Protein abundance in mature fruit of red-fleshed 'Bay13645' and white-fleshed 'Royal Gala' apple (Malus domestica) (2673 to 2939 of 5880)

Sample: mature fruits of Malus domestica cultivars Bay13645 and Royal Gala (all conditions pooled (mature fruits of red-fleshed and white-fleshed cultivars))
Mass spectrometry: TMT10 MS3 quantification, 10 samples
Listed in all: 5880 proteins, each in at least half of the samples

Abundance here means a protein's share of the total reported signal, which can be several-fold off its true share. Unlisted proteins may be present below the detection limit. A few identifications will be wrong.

DVH24_023953, Nudix hydrolase domain-containing protein [A0A498JEI4] | 43 ppm
DVH24_009592, NAD-dependent epimerase/dehydratase domain-containing protein [A0A498JMI1] | 43 ppm
DVH24_011255, Metallo-beta-lactamase domain-containing protein [A0A498JTY0] | 43 ppm
DVH24_025069, V-type proton ATPase subunit H [A0A498JK46] | 43 ppm
DVH24_040178, Armadillo-like repeats domain-containing protein [A0A498IBS9] | 43 ppm
DVH24_009907, L-galactose dehydrogenase [Q84L20] | 43 ppm
DVH24_041201, Protein kinase domain-containing protein [A0A498ID85] | 43 ppm
DVH24_030911, RRM domain-containing protein [A0A498HAT8] | 43 ppm
DVH24_041198, t-SNARE coiled-coil homology domain-containing protein [A0A498IEP3] | 43 ppm
DVH24_030884, Uncharacterized protein [A0A498HHF5] | 42 ppm
DVH24_008792, Importin N-terminal domain-containing protein [A0A498JKM9] | 42 ppm
DVH24_041684, Gamma-interferon-inducible lysosomal thiol reductase [A0A498INI3] | 42 ppm
A0RZB9, Putative ABC transporter | 42 ppm
DVH24_017751, Rab-GAP TBC domain-containing protein [A0A498KC10] | 42 ppm
DVH24_023064, Ribulose bisphosphate carboxylase/oxygenase activase, chloroplastic [A0A498KL68] | 42 ppm
DVH24_036798, phosphoribosylaminoimidazole carboxylase [A0A498IK37] | 42 ppm
DVH24_022158, CASP-like protein [A0A498IX25] | 42 ppm
DVH24_021086, AAA+ ATPase domain-containing protein [A0A498JE13] | 42 ppm
DVH24_005825, superoxide dismutase [A0A498INN8] | 42 ppm
DVH24_028824, t-SNARE coiled-coil homology domain-containing protein [A0A498IYY6] | 42 ppm
DVH24_040172, Ferredoxin thioredoxin reductase alpha chain domain-containing protein [A0A498IAN1] | 42 ppm
DVH24_016088, NAD-dependent epimerase/dehydratase domain-containing protein [A0A498JL24] | 42 ppm
DVH24_029713, Vacuolar protein sorting-associated protein 35 [A0A498HYD6] | 42 ppm
DVH24_002409, Xanthine dehydrogenase [A0A498IKQ2] | 42 ppm
DVH24_005205, D-lactate dehydrogenase (cytochrome) [A0A498IIH8] | 42 ppm
DVH24_038582, Uncharacterized protein [A0A498KA25] | 42 ppm
DVH24_029522, Tubulin--tyrosine ligase-like protein 12 [A0A498I069] | 42 ppm
DVH24_001229, Gfo/Idh/MocA-like oxidoreductase N-terminal domain-containing protein [A0A498K4S9] | 42 ppm
DVH24_016932, PHD-type domain-containing protein [A0A498IRN7] | 42 ppm
DVH24_019178, Iron-sulfur cluster biosynthesis family protein [A0A498HZM7] | 42 ppm
DVH24_009953, Uncharacterized protein [A0A498JPE2] | 42 ppm
DVH24_022778, 6-phosphofructokinase [A0A498KQA5] | 42 ppm
DVH24_023660, H/ACA ribonucleoprotein complex subunit 2 [A0A498I1B2] | 42 ppm
DVH24_023993, Golgi to ER traffic protein 4 homolog [A0A498JEL6] | 42 ppm
DVH24_034532, Uncharacterized protein [A0A498J101] | 42 ppm
DVH24_023123, Delta(3)-Delta(2)-enoyl-CoA isomerase [A0A498KLE1] | 42 ppm
DVH24_040344, Nudix hydrolase domain-containing protein [A0A498IB23] | 42 ppm
DVH24_032655, Metallo-beta-lactamase domain-containing protein [A0A498J3X7] | 42 ppm
DVH24_015958, Translation initiation factor eIF2B subunit beta [A0A498JKN4] | 42 ppm
DVH24_008554, Glyceraldehyde-3-phosphate dehydrogenase [A0A498JQC8] | 42 ppm
DVH24_010581, ABC transporter domain-containing protein [A0A498JT75] | 41 ppm
DVH24_041711, Small ribosomal subunit protein mS29 [A0A498IUA8] | 41 ppm
DVH24_003315, Prohibitin [A0A498IL78] | 41 ppm
DVH24_002466, Fe2OG dioxygenase domain-containing protein [A0A498IPB6] | 41 ppm
DVH24_019627, Calcium-transporting ATPase [A0A498I1F4] | 41 ppm
PR8, chitinase [J7I628] | 41 ppm
DVH24_025695, Uncharacterized protein [A0A498KEG7] | 41 ppm
DVH24_020121, AP-2 complex subunit sigma [A0A498J613] | 41 ppm
DVH24_010940, ALA-interacting subunit [A0A498JTW6] | 41 ppm
DVH24_012056, Trafficking protein particle complex subunit 11 domain-containing protein [A0A498HR05] | 41 ppm
DVH24_015403, Exportin-4 [A0A498K6Y2] | 41 ppm
DVH24_006703, AAA+ ATPase domain-containing protein [A0A498KDJ8] | 41 ppm
DVH24_002582, TMEM205-like domain-containing protein [A0A498K874] | 41 ppm
DVH24_012617, CXXC motif containing zinc binding protein [A0A498HVK8] | 41 ppm
DVH24_020593, LIM zinc-binding domain-containing protein [A0A498J7Y2] | 41 ppm
DVH24_037380, Ribosome-recycling factor, chloroplastic [A0A498HDQ9] | 41 ppm
DVH24_042748, Uncharacterized protein [A0A498I3D5] | 41 ppm
DVH24_018480, Alpha-mannosidase [A0A498KFL3] | 41 ppm
DVH24_003040, Uncharacterized protein [A0A498KBW8] | 41 ppm
DVH24_014763, V-SNARE coiled-coil homology domain-containing protein [A0A498K576] | 41 ppm
DVH24_012767, PLD phosphodiesterase domain-containing protein [A0A498HW03] | 41 ppm
DVH24_004623, V-type proton ATPase subunit G [A0A498ICJ5] | 41 ppm
DVH24_012017, J domain-containing protein [A0A498HTW8] | 41 ppm
DVH24_001168, Glutamate dehydrogenase [A0A498K3P5] | 41 ppm
DVH24_013416, CASTOR/POLLUX/SYM8 ion channel conserved domain-containing protein [A0A498HIY6] | 41 ppm
DVH24_027817, Protein kinase domain-containing protein [A0A498HA24] | 41 ppm
DVH24_018169, F-box associated domain-containing protein [A0A498KFG2] | 41 ppm
DVH24_022727, Monocopper oxidase-like protein SKS1 [A0A498KUE1] | 40 ppm
DVH24_012213, ZFYVE26-like TPR repeats domain-containing protein [A0A498HNR8] | 40 ppm
DVH24_021847, Obg-like ATPase 1 [A0A498IWT6] | 40 ppm
DVH24_028814, Fe2OG dioxygenase domain-containing protein [A0A498IYX6] | 40 ppm
DVH24_041197, Protein-serine/threonine kinase [A0A498IA53] | 40 ppm
DVH24_023177, Chalcone-flavonone isomerase family protein [A0A498KVS4] | 40 ppm
DVH24_000392, Dehydrin [A0A498J4K0] | 40 ppm
DVH24_004422, NAD(P)-binding domain-containing protein [A0A498I9S8] | 40 ppm
DVH24_006046, Uncharacterized protein [A0A498J0I2] | 40 ppm
DVH24_029503, Stress-response A/B barrel domain-containing protein [A0A498HXS2] | 40 ppm
DVH24_034160, Coatomer subunit beta [A0A498ICS7] | 40 ppm
DVH24_038011, TOG domain-containing protein [A0A498K8X8] | 40 ppm
DVH24_017303, Nudix hydrolase domain-containing protein [A0A498ISL3] | 40 ppm
MdF3H, Flavanone 3-hydroxylase [Q8L5N5] | 40 ppm
DVH24_016471, Fibronectin type III-like domain-containing protein [A0A498HS95] | 40 ppm
DVH24_000543, Fungal lipase-type domain-containing protein [A0A498J3R1] | 40 ppm
DVH24_035103, Tubulin alpha chain [A0A498II20] | 40 ppm
DVH24_018611, Eukaryotic translation initiation factor isoform 4E [A0A498HIF8] | 40 ppm
DVH24_040734, Protein kinase domain-containing protein [A0A498IC50] | 40 ppm
LOX7d, Lipoxygenase [S4UL91] | 40 ppm
DVH24_012935, peroxidase [A0A498HVQ5] | 39 ppm
DVH24_025077, Small ribosomal subunit protein uS5 C-terminal domain-containing protein [A0A498JNG6] | 39 ppm
DVH24_031897, Cullin family profile domain-containing protein [A0A498J250] | 39 ppm
DVH24_026061, BEACH-type PH domain-containing protein [A0A498KMF1] | 39 ppm
DVH24_041307, Dihydrolipoyl dehydrogenase [A0A498IAF7] | 39 ppm
DVH24_011886, Clu domain-containing protein [A0A498JGQ7] | 39 ppm
DVH24_038931, Uncharacterized protein [A0A498KBB9] | 39 ppm
DVH24_030867, NADH dehydrogenase [ubiquinone] 1 beta subcomplex subunit 8, mitochondrial [A0A498HE32] | 39 ppm
DVH24_033720, Uncharacterized protein [A0A498HQF3] | 39 ppm
DVH24_024169, PUM-HD domain-containing protein [A0A498JHU6] | 39 ppm
DVH24_016104, Methyltransferase [A0A498JGV2] | 39 ppm
DVH24_010735, glutathione transferase [A0A498JSJ8] | 39 ppm
DVH24_011149, Alpha-glucosidase [A0A498JYE8] | 39 ppm
DVH24_030672, Pre-rRNA-processing protein RIX1 N-terminal domain-containing protein [A0A498HBD7] | 39 ppm
DVH24_002695, Dephospho-CoA kinase [A0A498K5N3] | 39 ppm
DVH24_002668, AIG1-type G domain-containing protein [A0A498K355] | 39 ppm
DVH24_021815, Glutathione S-transferase [A0A498IXY4] | 39 ppm
DVH24_006300, ubiquitinyl hydrolase 1 [A0A498KHT6] | 39 ppm
DVH24_015527, Lon protease homolog 2, peroxisomal [A0A498HMX7] | 39 ppm
DVH24_001931, Pre-mRNA-processing factor 19 [A0A498IBB5] | 39 ppm
DVH24_001362, Maspardin [A0A498K1E1] | 39 ppm
DVH24_033167, Conserved oligomeric Golgi complex subunit 1 [A0A498JFV3] | 39 ppm
DVH24_003075, Casein kinase substrate phosphoprotein PP28 domain-containing protein [A0A498K6M4] | 39 ppm
DVH24_003681, 3-hydroxybutyryl-CoA dehydrogenase [A0A498IPN1] | 39 ppm
DVH24_005920, 4-hydroxy-3-methylbut-2-en-1-yl diphosphate synthase [A0A498INQ3] | 39 ppm
DVH24_037900, CG-1 domain-containing protein [A0A498K4W3] | 39 ppm
DVH24_029723, 26S proteasome regulatory subunit RPN10 [A0A498HYE7] | 39 ppm
DVH24_037465, Aminotransferase class I/classII large domain-containing protein [A0A498HKK8] | 39 ppm
DVH24_000301, Acid phosphatase [A0A498J4B9] | 39 ppm
DVH24_007050, threonine--tRNA ligase [A0A498HHK6] | 39 ppm
DVH24_014192, Water stress and hypersensitive response domain-containing protein [A0A498JES3] | 38 ppm
DVH24_011591, Pre-mRNA-splicing factor SYF1 [A0A498JVZ9] | 38 ppm
rps3, Small ribosomal subunit protein uS3c [A0A7U3K6S6] | 38 ppm
DVH24_004229, Thioredoxin domain-containing protein [A0A498K8H9] | 38 ppm
DVH24_039490, BolA-like protein [A0A498I2W8] | 38 ppm
DVH24_019207, Small nuclear ribonucleoprotein G [A0A498I089] | 38 ppm
DVH24_004701, Rhodanese domain-containing protein [A0A498IFN9] | 38 ppm
DVH24_005088, Large ribosomal subunit protein uL6 N-terminal domain-containing protein [A0A498IGC3] | 38 ppm
DVH24_009682, glutathione transferase [A0A498JMR2] | 38 ppm
DVH24_006380, UEV domain-containing protein [A0A498KI83] | 38 ppm
DVH24_017291, GDSL esterase/lipase [A0A498IRZ9] | 38 ppm
DVH24_040246, UBX domain-containing protein [A0A498I886] | 38 ppm
DVH24_017399, Cyclic phosphodiesterase [A0A498ISP8] | 38 ppm
DVH24_040384, BRO1 domain-containing protein [A0A498IB57] | 38 ppm
DVH24_036822, Aromatic amino acid beta-eliminating lyase/threonine aldolase domain-containing protein [A0A498IM03] | 38 ppm
DVH24_001862, RING-type domain-containing protein [A0A498I842] | 38 ppm
DVH24_003298, GrpE protein homolog [A0A498IHZ4] | 38 ppm
DVH24_015279, Translation initiation factor eIF2B subunit epsilon [A0A498K190] | 38 ppm
DVH24_004257, XS domain-containing protein [A0A498KCS6] | 38 ppm
DVH24_036660, Uncharacterized protein [A0A498IGW7] | 38 ppm
DVH24_036961, PCI domain-containing protein [A0A498HIG2] | 38 ppm
DVH24_041411, CBS domain-containing protein [A0A498IDU5] | 38 ppm
DVH24_017182, Polyphenol oxidase C-terminal domain-containing protein [A0A498ISD2] | 38 ppm
DVH24_030664, chloroplast protein-transporting ATPase [A0A498HGS3] | 38 ppm
DVH24_024805, CobQ/CobB/MinD/ParA nucleotide binding domain-containing protein [A0A498JP59] | 38 ppm
DVH24_022464, Uncharacterized protein [A0A498KJD8] | 38 ppm
DVH24_029565, Peroxiredoxin Q, chloroplastic [A0A498HXH5] | 38 ppm
DVH24_013075, EIPR1-like beta-propeller domain-containing protein [A0A498HW51] | 38 ppm
DVH24_036763, NADP-dependent oxidoreductase domain-containing protein [A0A498IKB5] | 38 ppm
DVH24_035984, Flavin-containing monooxygenase [A0A498JQJ1] | 38 ppm
DVH24_004952, EF-hand domain-containing protein [A0A498IB95] | 38 ppm
DVH24_018192, NADH:flavin oxidoreductase/NADH oxidase N-terminal domain-containing protein [A0A498KCT3] | 38 ppm
UGTF8, Glycosyltransferase [S5VDV0] | 38 ppm
DVH24_025720, Uncharacterized protein [A0A498KJK2] | 38 ppm
DVH24_020496, CN hydrolase domain-containing protein [A0A498JCE7] | 38 ppm
DVH24_032700, NAD(P)-binding domain-containing protein [A0A498J948] | 37 ppm
DVH24_037886, Nitronate monooxygenase domain-containing protein [A0A498JZA3] | 37 ppm
DVH24_004467, Arf-GAP domain-containing protein [A0A498IH40] | 37 ppm
DVH24_026235, Metal transporter Nramp3 [A0A498KFZ2] | 37 ppm
DVH24_020209, Proteasome subunit alpha type [A0A498J7N8] | 37 ppm
DVH24_036201, Glutaredoxin domain-containing protein [A0A498IF47] | 37 ppm
DVH24_026609, Protein DEFECTIVE IN EXINE FORMATION 1 [A0A498K1N6] | 37 ppm
DVH24_041517, NEDD8-activating enzyme E1 catalytic subunit [A0A498IB11] | 37 ppm
DVH24_026347, RPW8 domain-containing protein [A0A498KJ58] | 37 ppm
ACS-3, 1-aminocyclopropane-1-carboxylate synthase [O24062] | 37 ppm
DVH24_014007, Elongation factor G, mitochondrial [A0A498JJF0] | 37 ppm
DVH24_010178, SEC7 domain-containing protein [A0A498JV79] | 37 ppm
PhR3, Phenylpropene reductase 3 [A0A1W5S341] | 37 ppm
DVH24_042438, V-type proton ATPase subunit a [A0A498J1D4] | 37 ppm
DVH24_000701, UVR domain-containing protein [A0A498JZE2] | 37 ppm
DVH24_017085, NAD(P)H dehydrogenase (quinone) [A0A498IW71] | 37 ppm
DVH24_022199, Obg-like ATPase 1 [A0A498IUI4] | 37 ppm
DVH24_007568, ENTH domain-containing protein [A0A498HK84] | 37 ppm
DVH24_002490, Dynamin-related protein 3A [A0A498IU09] | 37 ppm
DVH24_021870, Nucleolar complex-associated protein 3 N-terminal domain-containing protein [A0A498IWG4] | 37 ppm
DVH24_014587, Malic enzyme [A0A498KLG6] | 37 ppm
DVH24_007256, Pentacotripeptide-repeat region of PRORP domain-containing protein [A0A498HGZ4] | 37 ppm
DVH24_013983, Leucine carboxyl methyltransferase 1 homolog [A0A498JF18] | 37 ppm
DVH24_002928, C2 domain-containing protein [A0A498K3S9] | 37 ppm
DVH24_020112, Uncharacterized protein [A0A498J5Q4] | 36 ppm
DVH24_033902, non-specific serine/threonine protein kinase [A0A498KU76] | 36 ppm
DVH24_027149, BSD domain-containing protein [A0A498IM27] | 36 ppm
DVH24_015877, RING-type E3 ubiquitin transferase [A0A498JE72] | 36 ppm
DVH24_036602, Uncharacterized protein [A0A498ILC9] | 36 ppm
DVH24_013820, Fatty acid hydroxylase domain-containing protein [A0A498JGS5] | 36 ppm
DVH24_038737, Protein kinase domain-containing protein [A0A498KG61] | 36 ppm
DVH24_039817, THIF-type NAD/FAD binding fold domain-containing protein [A0A498I2R9] | 36 ppm
DVH24_014953, Malectin-like domain-containing protein [A0A498K5R2] | 36 ppm
DVH24_019161, Protein YIP [A0A498I591] | 36 ppm
DVH24_005718, Fatty acyl-CoA reductase [A0A498IMV5] | 36 ppm
DVH24_033941, PLAT domain-containing protein [A0A498KSA0] | 36 ppm
DVH24_015287, Serine aminopeptidase S33 domain-containing protein [A0A498K3I3] | 36 ppm
DVH24_042092, Bifunctional inhibitor/plant lipid transfer protein/seed storage helical domain-containing protein [A0A498IT09] | 36 ppm
DVH24_023487, Protein kinase domain-containing protein [A0A498I7Z9] | 36 ppm
DVH24_028765, Large ribosomal subunit protein eL14 domain-containing protein [A0A498IY23] | 36 ppm
DVH24_024020, Peptidase M1 leukotriene A4 hydrolase/aminopeptidase C-terminal domain-containing protein [A0A498JGR2] | 36 ppm
DVH24_001012, Protein farnesyltransferase/geranylgeranyltransferase type-1 subunit alpha [A0A498K0G4] | 36 ppm
DVH24_008943, ATP synthase subunit gamma [A0A498JKI2] | 36 ppm
DVH24_022428, starch synthase [A0A498KPC1] | 36 ppm
DVH24_010151, Major facilitator superfamily (MFS) profile domain-containing protein [A0A498JS07] | 36 ppm
DVH24_006911, Photosystem II 22 kDa protein [A0A498J700] | 36 ppm
DVH24_029326, Major facilitator superfamily (MFS) profile domain-containing protein [A0A498HYF3] | 36 ppm
psaB, Photosystem I P700 chlorophyll a apoprotein A2 [A0A223A9T0] | 36 ppm
DVH24_005798, Protein argonaute 5 [A0A498IN40] | 36 ppm
DVH24_010575, Uncharacterized protein [A0A498JS28] | 36 ppm
DVH24_021415, Histidinol-phosphatase [A0A498K020] | 36 ppm
DVH24_011771, diphosphoinositol-polyphosphate diphosphatase [A0A498JWH6] | 36 ppm
DVH24_030905, Protein kinase domain-containing protein [A0A498HFC4] | 36 ppm
DVH24_037811, Uncharacterized protein [A0A498K3A6] | 36 ppm
DVH24_026974, NAD(P)-binding domain-containing protein [A0A498IPM3] | 36 ppm
DVH24_029925, Dolichyl-diphosphooligosaccharide--protein glycosyltransferase 48 kDa subunit [A0A498HYH7] | 36 ppm
DVH24_026840, Uncharacterized protein [A0A498K2C0] | 36 ppm
DVH24_002132, Conserved oligomeric Golgi complex subunit 6 [A0A498I8V1] | 36 ppm
DVH24_008732, Peroxisomal membrane protein PEX14 [A0A498JKH0] | 36 ppm
DVH24_008032, Glutathione peroxidase [A0A498JPL7] | 36 ppm
DVH24_033031, AAA+ ATPase domain-containing protein [A0A498IRP8] | 35 ppm
DVH24_023548, Small ribosomal subunit protein mS35 mitochondrial conserved domain-containing protein [A0A498I509] | 35 ppm
DVH24_025002, Band 7 domain-containing protein [A0A498JHY4] | 35 ppm
DVH24_007838, Uncharacterized protein [A0A498JVL4] | 35 ppm
DVH24_021082, Uncharacterized protein [A0A498J8E7] | 35 ppm
DVH24_027900, 23 kDa subunit of oxygen evolving system of photosystem II [A0A498HFB8] | 35 ppm, detected in 9 of 10
DVH24_041696, UDP-glycosyltransferases domain-containing protein [A0A498IN03] | 35 ppm
DVH24_021353, NADP-dependent oxidoreductase domain-containing protein [A0A498K2N5] | 35 ppm
DVH24_031757, Uncharacterized protein [A0A498J1P5] | 35 ppm
DVH24_023659, phenylalanine--tRNA ligase [A0A498I5M5] | 35 ppm
DVH24_015363, K Homology domain-containing protein [A0A498K6V3] | 35 ppm
DVH24_008397, Methyltransferase [A0A498JM07] | 35 ppm
psaC, Photosystem I iron-sulfur center [A0A223A9W4] | 35 ppm
DVH24_002749, MPN domain-containing protein [A0A498K579] | 35 ppm
DVH24_015255, Histidine-containing phosphotransfer protein [A0A498K3D4] | 35 ppm
DVH24_041850, DNA damage-inducible protein 1 [A0A498IT36] | 35 ppm
DVH24_033264, Alpha/beta hydrolase fold-3 domain-containing protein [A0A498J9J4] | 35 ppm
DVH24_027879, Protein VACUOLELESS1 [A0A498HCZ3] | 35 ppm
DVH24_014193, Water stress and hypersensitive response domain-containing protein [A0A498JFP0] | 35 ppm
DVH24_035763, Dynamin-related protein 1E [A0A498JPM4] | 35 ppm
DVH24_017339, Peroxin-7 [A0A498ISI1] | 35 ppm
DVH24_040504, Anion-transporting ATPase-like domain-containing protein [A0A498IBH3] | 35 ppm
DVH24_019574, Tr-type G domain-containing protein [A0A498HZ95] | 35 ppm
DVH24_012491, Aminotransferase class I/classII large domain-containing protein [A0A498HTJ8] | 35 ppm
DVH24_024147, glucan endo-1,3-beta-D-glucosidase [A0A498JKZ6] | 35 ppm
DVH24_036024, SNARE-interacting protein KEULE [A0A498JQN6] | 35 ppm
DVH24_011780, Phospholipase/carboxylesterase/thioesterase domain-containing protein [A0A498JW91] | 35 ppm
DVH24_041727, PX domain-containing protein [A0A498IP72] | 35 ppm
DVH24_003709, Protein kinase domain-containing protein [A0A498IP03] | 35 ppm
DVH24_040764, DUF569 domain-containing protein [A0A498IC83] | 35 ppm
DVH24_012754, Cytochrome b5 heme-binding domain-containing protein [A0A498HQR4] | 35 ppm
DVH24_015284, Nop domain-containing protein [A0A498K7Q4] | 35 ppm
DVH24_037238, monodehydroascorbate reductase (NADH) [A0A498HGK7] | 35 ppm
DVH24_037248, isocitrate dehydrogenase (NADP(+)) [A0A498HGL9] | 34 ppm
DVH24_042589, RRM domain-containing protein [A0A498JD94] | 34 ppm
DVH24_015211, Yip1 domain-containing protein [A0A498K8Z3] | 34 ppm
DVH24_010678, F-box domain-containing protein [A0A498JWL2] | 34 ppm
DVH24_015869, Peptidase A1 domain-containing protein [A0A498JJH1] | 34 ppm
DVH24_011140, non-specific serine/threonine protein kinase [A0A498JUF6] | 34 ppm
DVH24_027713, GDP-fucose protein O-fucosyltransferase 2 [A0A498H878] | 34 ppm
DVH24_005967, Phosphoribosyl-AMP cyclohydrolase domain-containing protein [A0A498INE0] | 34 ppm
DVH24_042665, VPS9 domain-containing protein [A0A498HW96] | 34 ppm
DVH24_018979, Apyrase [A0A498I3R3] | 34 ppm
DVH24_032374, UBX domain-containing protein [A0A498J5S6] | 34 ppm
DVH24_013640, ACT domain-containing protein ACR [A0A498JG95] | 34 ppm
DVH24_004406, MalT-like TPR region domain-containing protein [A0A498IED2] | 34 ppm
TCP1, TCP domain class transcription factor [D9ZJC5] | 34 ppm
rps7, Ribosomal protein S7 [A0A223A9V7] | 34 ppm
DVH24_007867, PRISE-like Rossmann-fold domain-containing protein [A0A498JWF8] | 34 ppm
DVH24_025072, Uncharacterized protein [A0A498JI40] | 34 ppm
DVH24_010897, AAA+ ATPase domain-containing protein [A0A498JYL7] | 34 ppm
DVH24_004235, SUI1 domain-containing protein [A0A498KDQ9] | 34 ppm
EFTS, Elongation factor Ts, mitochondrial [A0A498HYD9] | 34 ppm
Q84LB7, Cysteine proteinase inhibitor | 34 ppm
DVH24_023214, C3H1-type domain-containing protein [A0A498KLN3] | 34 ppm